# PIGR Uncharacterized protein, Canis lupus

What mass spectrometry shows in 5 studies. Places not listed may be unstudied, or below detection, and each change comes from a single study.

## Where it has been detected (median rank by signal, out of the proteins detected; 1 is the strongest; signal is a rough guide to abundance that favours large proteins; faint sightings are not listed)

  mammary tumor — rank 310 of 2000 (1 study)
  blood plasma — rank 150 of 220 (1 study)

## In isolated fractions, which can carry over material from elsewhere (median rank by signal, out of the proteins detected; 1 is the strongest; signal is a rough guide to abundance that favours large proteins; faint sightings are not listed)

  distal colon, mucus — rank 12 of 3600 (1 study)
  proximal colon, mucus — rank 73 of 3200 (1 study)
  cecum, mucus — rank 70 of 2700 (1 study)
  duodenum, mucus — rank 92 of 3300 (1 study)
  blood serum, depleted of abundant proteins — rank 70 of 370 (1 study)
  ileum, mucus — rank 300 of 3100 (1 study)
  jejunum, mucus — rank 340 of 3500 (1 study)

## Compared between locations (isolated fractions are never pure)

  pooled cerebrospinal fluid from dogs; SEC fraction 3 vs SEC fraction 4: 13-fold lower (n=3)
  pooled cerebrospinal fluid from dogs; SEC fraction 3 vs SEC fraction 5: 8.7-fold lower (n=3)
  gastrointestinal mucus from dogs; proximal colon vs jejunum: 5.8-fold higher (n=2)